Title: S100A14, S_100 domain-containing protein in Gallus gallus

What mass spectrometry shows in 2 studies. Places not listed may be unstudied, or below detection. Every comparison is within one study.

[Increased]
- day 15 vs day 1 of chondrogenic culture, in chondrogenic micromass cultures from chicken embryonic limb bud chondroprogenitor cells: quantified only in Day 15 (n=3)

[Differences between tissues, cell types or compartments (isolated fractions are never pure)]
- migrasomes (collagen) vs cell body, in Gallus gallus embryo cells: 3.2× lower (n=3)
- migrasomes (trypsin) vs cell body, in Gallus gallus embryo cells: 3.2× lower (n=2)